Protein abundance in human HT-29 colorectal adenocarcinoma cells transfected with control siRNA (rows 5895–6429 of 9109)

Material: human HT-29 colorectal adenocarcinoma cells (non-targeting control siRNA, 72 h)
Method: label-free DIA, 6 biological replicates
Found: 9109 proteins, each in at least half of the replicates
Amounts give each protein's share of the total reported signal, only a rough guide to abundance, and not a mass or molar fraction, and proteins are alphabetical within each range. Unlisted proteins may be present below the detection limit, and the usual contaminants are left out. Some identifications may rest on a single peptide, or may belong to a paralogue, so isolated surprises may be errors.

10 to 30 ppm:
ACAD11 – Acyl-CoA dehydrogenase family member 11
ACADSB – Short/branched chain specific acyl-CoA dehydrogenase, mitochondrial
ACBD6 – Acyl-CoA-binding domain-containing protein 6
ACBD7 – Acyl-CoA-binding domain-containing protein 7
ACTA1 – Actin, alpha skeletal muscle
ACTMAP – Actin maturation protease
ACTR8 – Actin-related protein 8
ACVR1 – Activin receptor type-1
ADPRH – ADP-ribosylhydrolase ARH1
AFAP1L2 – Actin filament-associated protein 1-like 2
AGA – N(4)-(beta-N-acetylglucosaminyl)-L-asparaginase
AKAP10 – A-kinase anchor protein 10, mitochondrial
AMMECR1L – AMMECR1-like protein
ANKK1 – Ankyrin repeat and protein kinase domain-containing protein 1
ANKRD50 – Ankyrin repeat domain-containing protein 50
ANKS4B – Ankyrin repeat and SAM domain-containing protein 4B
AOC1 – Diamine oxidase [copper-containing]
AP4S1 – AP-4 complex subunit sigma-1
APH1A – Gamma-secretase subunit APH-1A
APOBEC3B – DNA dC->dU-editing enzyme APOBEC-3B
ARF1 – ADP-ribosylation factor 1
ARHGAP8 – Rho GTPase-activating protein 8
ARIH2 – E3 ubiquitin-protein ligase ARIH2
ARL5B – ADP-ribosylation factor-like protein 5B
ARL6IP6 – ADP-ribosylation factor-like protein 6-interacting protein 6
ARMH3 – Armadillo-like helical domain-containing protein 3
ARR3 – Arrestin-C
ARRB2 – Beta-arrestin-2
ARSA – Arylsulfatase A
ASB3 – Ankyrin repeat and SOCS box protein 3
ASXL2 – Putative Polycomb group protein ASXL2
ATAT1 – Alpha-tubulin N-acetyltransferase 1
ATG101 – Autophagy-related protein 101
ATG2B – Autophagy-related protein 2 homolog B
ATN1 – Atrophin-1
ATP2C2 – Calcium-transporting ATPase type 2C member 2
BAD – Bcl2-associated agonist of cell death
BCAS3 – BCAS3 microtubule associated cell migration factor
BCL7A – B-cell CLL/lymphoma 7 protein family member A
BCL7C – B-cell CLL/lymphoma 7 protein family member C
BHLHE41 – Class E basic helix-loop-helix protein 41
BIN3 – Bridging integrator 3
BIRC2 – Baculoviral IAP repeat-containing protein 2
BLTP1 – Bridge-like lipid transfer protein family member 1
BLTP2 – Bridge-like lipid transfer protein family member 2
BMP4 – Bone morphogenetic protein 4
BOD1 – Biorientation of chromosomes in cell division protein 1
BORCS7 – BLOC-1-related complex subunit 7
BRD9 – Bromodomain-containing protein 9
BRIP1 – Fanconi anemia group J protein
BRWD3 – Bromodomain and WD repeat-containing protein 3
C14orf119 – Uncharacterized protein C14orf119
C1GALT1 – Glycoprotein-N-acetylgalactosamine 3-beta-galactosyltransferase 1
C1GALT1C1 – C1GALT1-specific chaperone 1
C1orf122 – Uncharacterized protein C1orf122
C1orf50 – Uncharacterized protein C1orf50
C2CD2L – Phospholipid transfer protein C2CD2L
C4orf33 – UPF0462 protein C4orf33
C5orf22 – UPF0489 protein C5orf22
C6orf120 – UPF0669 protein C6orf120
C6orf89 – Bombesin receptor-activated protein C6orf89
C7orf25 – UPF0415 protein C7orf25
CABIN1 – Calcineurin-binding protein cabin-1
CABLES1 – CDK5 and ABL1 enzyme substrate 1
CACTIN – Splicing factor Cactin
CALCOCO1 – Calcium-binding and coiled-coil domain-containing protein 1
CAMKK2 – Calcium/calmodulin-dependent protein kinase kinase 2
CAMKMT – Calmodulin-lysine N-methyltransferase
CAMSAP2 – Calmodulin-regulated spectrin-associated protein 2
CASP10 – Caspase-10
CASZ1 – Zinc finger protein castor homolog 1
CCDC32 – Coiled-coil domain-containing protein 32
CCNA2 – Cyclin-A2
CCNY – Cyclin-Y
CDK16 – Cyclin-dependent kinase 16
CDK2AP1 – Cyclin-dependent kinase 2-associated protein 1
CEBPZOS – Protein CEBPZOS
CENPE – Centromere-associated protein E
CENPU – Centromere protein U
CEP76 – Centrosomal protein of 76 kDa
CFAP46 – Cilia- and flagella-associated protein 46
CFL2 – Cofilin-2
CGGBP1 – CGG triplet repeat-binding protein 1
CHCHD5 – Coiled-coil-helix-coiled-coil-helix domain-containing protein 5
CHML – Rab proteins geranylgeranyltransferase component A 2
CHST14 – Carbohydrate sulfotransferase 14
CIR1 – Corepressor interacting with RBPJ 1
CIZ1 – Cip1-interacting zinc finger protein
CLCN2 – Chloride channel protein 2
CLCN5 – H(+)/Cl(-) exchange transporter 5
CLDND1 – Claudin domain-containing protein 1
CLIP2 – CAP-Gly domain-containing linker protein 2
CLK3 – Dual specificity protein kinase CLK3
CLN3 – Battenin
CLYBL – Citramalyl-CoA lyase, mitochondrial
CNNM4 – Metal transporter CNNM4
COL18A1 – Collagen alpha-1(XVIII) chain
COQ3 – Ubiquinone biosynthesis O-methyltransferase, mitochondrial
COX11 – Cytochrome c oxidase assembly protein COX11, mitochondrial
CRELD2 – Protein disulfide isomerase CRELD2
CRYL1 – Lambda-crystallin homolog
CRYZL1 – Quinone oxidoreductase-like protein 1
CUEDC1 – CUE domain-containing protein 1
CXXC5 – CXXC-type zinc finger protein 5
CYB5R4 – Cytochrome b5 reductase 4
CYFIP2 – Cytoplasmic FMR1-interacting protein 2
CYP3A5 – Cytochrome P450 3A5
DCAF10 – DDB1- and CUL4-associated factor 10
DCAF6 – DDB1- and CUL4-associated factor 6
DCP1B – mRNA-decapping enzyme 1B
DCUN1D3 – DCN1-like protein 3
DDX11 – ATP-dependent DNA helicase DDX11
DGLUCY – D-glutamate cyclase, mitochondrial
DHRS13 – Dehydrogenase/reductase SDR family member 13
DIAPH3 – Protein diaphanous homolog 3
DICER1 – Endoribonuclease Dicer
DMTN – Dematin
DNMBP – Dynamin-binding protein
DOCK10 – Dedicator of cytokinesis protein 10
DROSHA – Ribonuclease 3
DVL2 – Segment polarity protein dishevelled homolog DVL-2
DYNC2I1 – Cytoplasmic dynein 2 intermediate chain 1
DYNC2I2 – Cytoplasmic dynein 2 intermediate chain 2
DYNLT3 – Dynein light chain Tctex-type 3
DYRK1A – Dual specificity tyrosine-phosphorylation-regulated kinase 1A
E2F5 – Transcription factor E2F5
ECD – Protein ecdysoneless homolog
ECSIT – Evolutionarily conserved signaling intermediate in Toll pathway, mitochondrial
EFCAB14 – EF-hand calcium-binding domain-containing protein 14
EIF4ENIF1 – Eukaryotic translation initiation factor 4E transporter
ELL – RNA polymerase II elongation factor ELL
ELMO2 – Engulfment and cell motility protein 2
ELP6 – Elongator complex protein 6
ENTPD5 – Nucleoside diphosphate phosphatase ENTPD5
EPB41L3 – Band 4.1-like protein 3
EPC1 – Enhancer of polycomb homolog 1
EPHX2 – Bifunctional epoxide hydrolase 2
ERBB3 – Receptor tyrosine-protein kinase erbB-3
ERN2 – Serine/threonine-protein kinase/endoribonuclease IRE2
EXT2 – Exostosin-2
EZH1 – Histone-lysine N-methyltransferase EZH1
FAM111A – Serine protease FAM111A
FAM118B – Protein FAM118B
FAM177A1 – Protein FAM177A1
FAM221A – Protein FAM221A
FAM32A – Protein FAM32A
FAM89A – Protein FAM89A
FAM8A1 – Protein FAM8A1
FARP2 – FERM, ARHGEF and pleckstrin domain-containing protein 2
FASTKD5 – FAST kinase domain-containing protein 5, mitochondrial
FBLIM1 – Filamin-binding LIM protein 1
FBXL15 – F-box/LRR-repeat protein 15
FBXO21 – F-box only protein 21
FBXO45 – F-box/SPRY domain-containing protein 1
FBXO46 – F-box only protein 46
FEZ2 – Fasciculation and elongation protein zeta-2
FGFR1OP2 – FGFR1 oncogene partner 2
FIGNL1 – Fidgetin-like protein 1
FKRP – Ribitol 5-phosphate transferase FKRP
FLVCR1 – Choline/ethanolamine transporter FLVCR1
FLYWCH1 – FLYWCH-type zinc finger-containing protein 1
FOXP4 – Forkhead box protein P4
FRA10AC1 – Protein FRA10AC1
GAA – Lysosomal alpha-glucosidase
GASK1B – Golgi-associated kinase 1B
GDPGP1 – GDP-D-glucose phosphorylase 1
GEMIN6 – Gem-associated protein 6
GGT1 – Glutathione hydrolase 1 proenzyme
GLCE – D-glucuronyl C5-epimerase
GNPTG – N-acetylglucosamine-1-phosphotransferase subunit gamma
GPAT3 – Glycerol-3-phosphate acyltransferase 3
GPBP1L1 – Vasculin-like protein 1
GPC1 – Glypican-1
GPN3 – GPN-loop GTPase 3
GRID1 – Glutamate receptor ionotropic, delta-1
GSTCD – Glutathione S-transferase C-terminal domain-containing protein
GTF2A1L – TFIIA-alpha and beta-like factor
GTF2H5 – General transcription factor IIH subunit 5
GTPBP2 – GTP-binding protein 2
GUF1 – Translation factor GUF1, mitochondrial
HDDC3 – Guanosine-3',5'-bis(diphosphate) 3'-pyrophosphohydrolase MESH1
HEPH – Hephaestin
HERPUD1 – Homocysteine-responsive endoplasmic reticulum-resident ubiquitin-like domain member 1 protein
HMMR – Hyaluronan mediated motility receptor
HMOX1 – Heme oxygenase 1
HNF4G – Hepatocyte nuclear factor 4-gamma
HOXC8 – Homeobox protein Hox-C8
HPF1 – Histone PARylation factor 1
HSPA6 – Heat shock 70 kDa protein 6
IBTK – Inhibitor of Bruton tyrosine kinase
ICAM1 – Intercellular adhesion molecule 1
IFI30 – Gamma-interferon-inducible lysosomal thiol reductase
IFRD2 – Interferon-related developmental regulator 2
IFT70A – Intraflagellar transport protein 70A
ING1 – Inhibitor of growth protein 1
INPP4A – Inositol polyphosphate-4-phosphatase type I A
INTS12 – Integrator complex subunit 12
IP6K1 – Inositol hexakisphosphate kinase 1
IRF7 – Interferon regulatory factor 7
ISCA2 – Iron-sulfur cluster assembly 2 homolog, mitochondrial
ITSN1 – Intersectin-1
JADE2 – E3 ubiquitin-protein ligase Jade-2
JRKL – Jerky protein homolog-like
KALRN – Kalirin
KBTBD11 – Kelch repeat and BTB domain-containing protein 11
KCTD21 – BTB/POZ domain-containing protein KCTD21
KDM4B – Lysine-specific demethylase 4B
KHNYN – Protein KHNYN
KIAA1671 – Uncharacterized protein KIAA1671
KIF15 – Kinesin-like protein KIF15
KIF1A – Kinesin-like protein KIF1A
KIN – DNA/RNA-binding protein KIN17
KMT2C – Histone-lysine N-methyltransferase 2C
KMT2D – Histone-lysine N-methyltransferase 2D
KRIT1 – Krev interaction trapped protein 1
KTI12 – Protein KTI12 homolog
KYAT1 – Kynurenine--oxoglutarate transaminase 1
LCMT2 – tRNA wybutosine-synthesizing protein 4
LHPP – Phospholysine phosphohistidine inorganic pyrophosphate phosphatase
LIMK2 – LIM domain kinase 2
LIN9 – Protein lin-9 homolog
LMBR1 – Limb region 1 protein homolog
LMBRD1 – Lysosomal cobalamin transport escort protein LMBD1
LPIN1 – Phosphatidate phosphatase LPIN1
LRRC14 – Leucine-rich repeat-containing protein 14
LRRC42 – Leucine-rich repeat-containing protein 42
LRRC8E – Volume-regulated anion channel subunit LRRC8E
MAGI1 – Membrane-associated guanylate kinase, WW and PDZ domain-containing protein 1
MAGI3 – Membrane-associated guanylate kinase, WW and PDZ domain-containing protein 3
MAN2B1 – Lysosomal alpha-mannosidase
MAN2B2 – Epididymis-specific alpha-mannosidase
MANEA – Glycoprotein endo-alpha-1,2-mannosidase
MAP2K4 – Dual specificity mitogen-activated protein kinase kinase 4
MAP3K5 – Mitogen-activated protein kinase kinase kinase 5
MAP4K2 – Mitogen-activated protein kinase kinase kinase kinase 2
MAP7D1 – MAP7 domain-containing protein 1
MAPDA – N6-Methyl-AMP deaminase
MAPK8 – Mitogen-activated protein kinase 8
MARCHF5 – E3 ubiquitin-protein ligase MARCHF5
MARCHF6 – E3 ubiquitin-protein ligase MARCHF6
MARVELD3 – MARVEL domain-containing protein 3
MASTL – Serine/threonine-protein kinase greatwall
MBIP – MAP3K12-binding inhibitory protein 1
MCEE – Methylmalonyl-CoA epimerase, mitochondrial
MCUR1 – Mitochondrial calcium uniporter regulator 1
MECOM – Histone-lysine N-methyltransferase MECOM
MED31 – Mediator of RNA polymerase II transcription subunit 31
MED7 – Mediator of RNA polymerase II transcription subunit 7
MED9 – Mediator of RNA polymerase II transcription subunit 9
MELK – Maternal embryonic leucine zipper kinase
MEST – Mesoderm-specific transcript homolog protein
METTL14 – N(6)-adenosine-methyltransferase non-catalytic subunit METTL14
METTL2B – tRNA N(3)-cytidine methyltransferase METTL2B
METTL5 – rRNA N(6)-adenosine-methyltransferase METTL5
MFAP3 – Microfibril-associated glycoprotein 3
MFN1 – Mitofusin-1
MGRN1 – E3 ubiquitin-protein ligase MGRN1
MICAL3 – [F-actin]-monooxygenase MICAL3
MID1IP1 – Mid1-interacting protein 1
MIF4GD – MIF4G domain-containing protein
MITF – Microphthalmia-associated transcription factor
MKLN1 – Muskelin
MKRN1 – E3 ubiquitin-protein ligase makorin-1
MKRN2 – E3 ubiquitin-protein ligase makorin-2
MLLT1 – Protein ENL
MMADHC – Cobalamin trafficking protein CblD
MOB3C – MOB kinase activator 3C
MPHOSPH9 – M-phase phosphoprotein 9
MPP7 – MAGUK p55 subfamily member 7
MPV17L2 – Mpv17-like protein 2
MRI1 – Methylthioribose-1-phosphate isomerase
MSL2 – E3 ubiquitin-protein ligase MSL2
MTFR1L – Mitochondrial fission regulator 1-like
MTHFR – Methylenetetrahydrofolate reductase (NADPH)
MTMR6 – Phosphatidylinositol-3,5-bisphosphate 3-phosphatase MTMR6
MTTP – Microsomal triglyceride transfer protein large subunit
MZT1 – Mitotic-spindle organizing protein 1
NANP – N-acylneuraminate-9-phosphatase
NCOA3 – Nuclear receptor coactivator 3
NCR3LG1 – Natural cytotoxicity triggering receptor 3 ligand 1
NDE1 – Nuclear distribution protein nudE homolog 1
NECTIN1 – Nectin-1
NFIC – Nuclear factor 1 C-type
NFKBIL1 – NF-kappa-B inhibitor-like protein 1
NFXL1 – NF-X1-type zinc finger protein NFXL1
NGRN – Neugrin
NHEJ1 – Non-homologous end-joining factor 1
NME6 – Nucleoside diphosphate kinase 6
NOTCH1 – Neurogenic locus notch homolog protein 1
NPAT – Protein NPAT
NPEPL1 – Probable aminopeptidase NPEPL1
NPRL3 – GATOR1 complex protein NPRL3
NRDE2 – Nuclear exosome regulator NRDE2
NSD1 – Histone-lysine N-methyltransferase, H3 lysine-36 specific
NTAQ1 – Protein N-terminal glutamine amidohydrolase
NUDT22 – Uridine diphosphate glucose pyrophosphatase NUDT22
NUFIP1 – FMR1-interacting protein NUFIP1
NXT2 – NTF2-related export protein 2
OAF – Out at first protein homolog
OPTN – Optineurin
ORC6 – Origin recognition complex subunit 6
OSBPL1A – Oxysterol-binding protein-related protein 1
PALLD – Palladin
PALM3 – Paralemmin-3
PAN2 – PAN2-PAN3 deadenylation complex catalytic subunit PAN2
PANK1 – Pantothenate kinase 1
PANX1 – Pannexin-1
PAQR5 – Membrane progestin receptor gamma
PATZ1 – POZ-, AT hook-, and zinc finger-containing protein 1
PAXIP1 – PAX-interacting protein 1
PCGF3 – Polycomb group RING finger protein 3
PDE4DIP – Myomegalin
PDSS2 – All trans-polyprenyl-diphosphate synthase PDSS2
PDXP – Chronophin
PHLPP1 – PH domain leucine-rich repeat-containing protein phosphatase 1
PIAS1 – E3 SUMO-protein ligase PIAS1
PIEZO1 – Piezo-type mechanosensitive ion channel component 1
PIP5K1A – Phosphatidylinositol 4-phosphate 5-kinase type-1 alpha
PKMYT1 – Membrane-associated tyrosine- and threonine-specific cdc2-inhibitory kinase
PKNOX1 – Homeobox protein PKNOX1
PLAUR – Urokinase plasminogen activator surface receptor
PLCD1 – 1-phosphatidylinositol 4,5-bisphosphate phosphodiesterase delta-1
PLEKHG4 – Puratrophin-1
PLSCR3 – Phospholipid scramblase 3
PLXNA4 – Plexin-A4
PMF1 – Polyamine-modulated factor 1
PMM1 – Phosphomannomutase 1
PMS2 – Mismatch repair endonuclease PMS2
POLB – DNA polymerase beta
POLG2 – DNA polymerase subunit gamma-2
POLK – DNA polymerase kappa
POLR2D – DNA-directed RNA polymerase II subunit RPB4
POLR2M – DNA-directed RNA polymerase II subunit GRINL1A
POLR3GL – DNA-directed RNA polymerase III subunit RPC7-like
POLR3K – DNA-directed RNA polymerase III subunit RPC10
PPARG – Peroxisome proliferator-activated receptor gamma
PPP1R9B – Neurabin-2
PRAG1 – Inactive tyrosine-protein kinase PRAG1
PRCC – Proline-rich protein PRCC
PRKAR1B – cAMP-dependent protein kinase type I-beta regulatory subunit
PRKD3 – Serine/threonine-protein kinase D3
PROSER3 – Proline and serine-rich protein 3
PRR15L – Proline-rich protein 15-like protein
PSMB10 – Proteasome subunit beta type-10
PSMC3IP – Homologous-pairing protein 2 homolog
PTAR1 – Protein prenyltransferase alpha subunit repeat-containing protein 1
PTGS2 – Prostaglandin G/H synthase 2
PTPRA – Receptor-type tyrosine-protein phosphatase alpha
PWWP2B – PWWP domain-containing protein 2B
PWWP3A – PWWP domain-containing DNA repair factor 3A
PYROXD1 – Pyridine nucleotide-disulfide oxidoreductase domain-containing protein 1
RAB17 – Ras-related protein Rab-17
RAB29 – Ras-related protein Rab-7L1
RABEP1 – Rab GTPase-binding effector protein 1
RAD51 – DNA repair protein RAD51 homolog 1
RAI14 – Ankycorbin
RALGPS2 – Ras-specific guanine nucleotide-releasing factor RalGPS2
RAP1GAP2 – Rap1 GTPase-activating protein 2
RAP2C – Ras-related protein Rap-2c
RAPGEF6 – Rap guanine nucleotide exchange factor 6
RBM38 – RNA-binding protein 38
RC3H1 – Roquin-1
REEP3 – Receptor expression-enhancing protein 3
RETREG2 – Reticulophagy regulator 2
RFX3 – Transcription factor RFX3
RFX5 – DNA-binding protein RFX5
RGL3 – Ral guanine nucleotide dissociation stimulator-like 3
RGPD1/RGPD2 – RANBP2-like and GRIP domain-containing protein 1
RGS3 – Regulator of G-protein signaling 3
RHBDL2 – Rhomboid-related protein 2
RHOB – Rho-related GTP-binding protein RhoB
RHOF – Rho-related GTP-binding protein RhoF
RIMOC1 – RAB7A-interacting MON1-CCZ1 complex subunit 1
RIPOR1 – Rho family-interacting cell polarization regulator 1
RMDN2 – Regulator of microtubule dynamics protein 2
RNF128 – E3 ubiquitin-protein ligase RNF128
RNF14 – E3 ubiquitin-protein ligase RNF14
RNF169 – E3 ubiquitin-protein ligase RNF169
RNF185 – E3 ubiquitin-protein ligase RNF185
RNF25 – E3 ubiquitin-protein ligase RNF25
RPP14 – Ribonuclease P protein subunit p14
RPP40 – Ribonuclease P protein subunit p40
RPUSD4 – Pseudouridylate synthase RPUSD4, mitochondrial
RRP36 – Ribosomal RNA processing protein 36 homolog
RTTN – Rotatin
SASS6 – Spindle assembly abnormal protein 6 homolog
SBF2 – Myotubularin-related protein 13
SCAP – Sterol regulatory element-binding protein cleavage-activating protein
SCPEP1 – Retinoid-inducible serine carboxypeptidase
SCRN3 – Secernin-3
SDR39U1 – Epimerase family protein SDR39U1
SEL1L3 – Protein sel-1 homolog 3
SENP1 – Sentrin-specific protease 1
SEPSECS – O-phosphoseryl-tRNA(Sec) selenium transferase
SETD1A – Histone-lysine N-methyltransferase SETD1A
SETD2 – Histone-lysine N-methyltransferase SETD2
SGF29 – SAGA-associated factor 29
SGPP1 – Sphingosine-1-phosphate phosphatase 1
SGSM3 – Small G protein signaling modulator 3
SHARPIN – Sharpin
SHB – SH2 domain-containing adapter protein B
SIN3B – Paired amphipathic helix protein Sin3b
SKA3 – Spindle and kinetochore-associated protein 3
SKIL – Ski-like protein
SLC18B1 – MFS-type transporter SLC18B1
SLC19A1 – Reduced folate transporter
SLC1A1 – Excitatory amino acid transporter 3
SLC20A2 – Sodium-dependent phosphate transporter 2
SLC25A36 – Solute carrier family 25 member 36
SLC35A3 – UDP-N-acetylglucosamine transporter
SLC36A4 – Neutral amino acid uniporter 4
SLC38A10 – Solute carrier family 38 member 10
SLC39A11 – Zinc transporter ZIP11
SLC41A3 – Solute carrier family 41 member 3
SLC44A4 – Choline transporter-like protein 4
SLC4A7 – Sodium bicarbonate cotransporter 3
SLU7 – Pre-mRNA-splicing factor SLU7
SMARCAL1 – SWI/SNF-related matrix-associated actin-dependent regulator of chromatin subfamily A-like protein 1
SMDT1 – Essential MCU regulator, mitochondrial
SMYD4 – Protein-lysine N-methyltransferase SMYD4
SNX15 – Sorting nexin-15
SOAT1 – Sterol O-acyltransferase 1
SOS2 – Son of sevenless homolog 2
SP1 – Transcription factor Sp1
SRGAP1 – SLIT-ROBO Rho GTPase-activating protein 1
SS18 – Protein SSXT
SSNA1 – Microtubule nucleation factor SSNA1
ST3GAL2 – CMP-N-acetylneuraminate-beta-galactosamide-alpha-2,3-sialyltransferase 2
STARD3NL – STARD3 N-terminal-like protein
STX10 – Syntaxin-10
STX18 – Syntaxin-18
STXBP5 – Syntaxin-binding protein 5
SULT1A3/SULT1A4 – Sulfotransferase 1A3
SUPT20H – Transcription factor SPT20 homolog
TAB2 – TGF-beta-activated kinase 1 and MAP3K7-binding protein 2
TADA1 – Transcriptional adapter 1
TAF1 – Transcription initiation factor TFIID subunit 1
TAF3 – Transcription initiation factor TFIID subunit 3
TAF9B – Transcription initiation factor TFIID subunit 9B
TAMM41 – Phosphatidate cytidylyltransferase, mitochondrial
TAOK2 – Serine/threonine-protein kinase TAO2
TAP2 – Antigen peptide transporter 2
TASOR2 – Protein TASOR 2
TBC1D22B – TBC1 domain family member 22B
TBC1D7 – TBC1 domain family member 7
TBCEL – Tubulin-specific chaperone cofactor E-like protein
TC2N – Tandem C2 domains nuclear protein
TCEA3 – Transcription elongation factor A protein 3
TDG – G/T mismatch-specific thymine DNA glycosylase
TDRKH – Tudor and KH domain-containing protein
TERF2IP – Telomeric repeat-binding factor 2-interacting protein 1
TFAP4 – Transcription factor AP-4
TFEB – Transcription factor EB
TGFBR2 – TGF-beta receptor type-2
TGFBRAP1 – Transforming growth factor-beta receptor-associated protein 1
THBS1 – Thrombospondin-1
TIMM17A – Mitochondrial import inner membrane translocase subunit Tim17-A
TLE5 – TLE family member 5
TLK1 – Serine/threonine-protein kinase tousled-like 1
TMC5 – Transmembrane channel-like protein 5
TMEM120A – Transmembrane protein 120A
TMEM132A – Transmembrane protein 132A
TMEM147 – BOS complex subunit TMEM147
TMEM164 – Transmembrane protein 164
TMEM167B – Protein kish-B
TMEM192 – Transmembrane protein 192
TMEM243 – Transmembrane protein 243
TMEM259 – Membralin
TMEM38B – Trimeric intracellular cation channel type B
TMEM62 – Transmembrane protein 62
TNFRSF10B – Tumor necrosis factor receptor superfamily member 10B
TNFRSF12A – Tumor necrosis factor receptor superfamily member 12A
TNIP1 – TNFAIP3-interacting protein 1
TOMM7 – Mitochondrial import receptor subunit TOM7 homolog
TOP3B – DNA topoisomerase 3-beta-1
TOPBP1 – DNA topoisomerase 2-binding protein 1
TRAFD1 – TRAF-type zinc finger domain-containing protein 1
TRAPPC8 – Trafficking protein particle complex subunit 8
TRIM31 – E3 ubiquitin-protein ligase TRIM31
TRIM4 – E3 ubiquitin-protein ligase TRIM4
TRIM5 – Tripartite motif-containing protein 5
TRIM65 – E3 ubiquitin-protein ligase TRIM65
TRIP6 – Thyroid receptor-interacting protein 6
TRMT61B – tRNA (adenine(58)-N(1))-methyltransferase, mitochondrial
TRUB2 – Pseudouridylate synthase TRUB2, mitochondrial
TSC1 – Hamartin
TSKU – Tsukushi
TTC21B – Tetratricopeptide repeat protein 21B
TTF2 – Transcription termination factor 2
TUBAL3 – Tubulin alpha chain-like 3
TVP23B – Golgi apparatus membrane protein TVP23 homolog B
TXNDC11 – Thioredoxin domain-containing protein 11
UBE2J1 – Ubiquitin-conjugating enzyme E2 J1
UBR3 – E3 ubiquitin-protein ligase UBR3
UIMC1 – BRCA1-A complex subunit RAP80
UNC119 – Protein unc-119 homolog A
UVSSA – UV-stimulated scaffold protein A
VANGL1 – Vang-like protein 1
VGLL1 – Transcription cofactor vestigial-like protein 1
VIPR1 – Vasoactive intestinal polypeptide receptor 1
VRK2 – Serine/threonine-protein kinase VRK2
VWA2 – von Willebrand factor A domain-containing protein 2
WDR35 – WD repeat-containing protein 35
WDR45 – WD repeat domain phosphoinositide-interacting protein 4
WDR73 – Integrator complex assembly factor WDR73
WDR89 – WD repeat-containing protein 89
WDSUB1 – WD repeat, SAM and U-box domain-containing protein 1
WNT11 – Protein Wnt-11
WWC1 – Protein KIBRA
YBEY – Endoribonuclease YbeY
YJU2 – Splicing factor YJU2
ZCCHC17 – Zinc finger CCHC domain-containing protein 17
ZCCHC9 – Zinc finger CCHC domain-containing protein 9
ZDHHC4 – Palmitoyltransferase ZDHHC4
ZFAND2B – AN1-type zinc finger protein 2B
ZFC3H1 – Zinc finger C3H1 domain-containing protein
ZFP36L1 – mRNA decay activator protein ZFP36L1
ZHX2 – Zinc fingers and homeoboxes protein 2
ZKSCAN1 – Zinc finger protein with KRAB and SCAN domains 1
ZMYM1 – Zinc finger MYM-type protein 1
ZMYM3 – Zinc finger MYM-type protein 3
ZNF195 – Zinc finger protein 195
ZNF217 – Zinc finger protein 217
ZNF22 – Zinc finger protein 22
ZNF24 – Zinc finger protein 24
ZNF316 – Zinc finger protein 316
ZNF384 – Zinc finger protein 384
ZNF451 – E3 SUMO-protein ligase ZNF451
ZNF48 – Zinc finger protein 48
ZNF574 – Zinc finger protein 574
ZNF629 – Zinc finger protein 629
ZNF668 – Zinc finger protein 668
ZNF740 – Zinc finger protein 740
ZNF768 – Zinc finger protein 768
ZWINT – Outer kinetochore KNL1 complex subunit ZWINT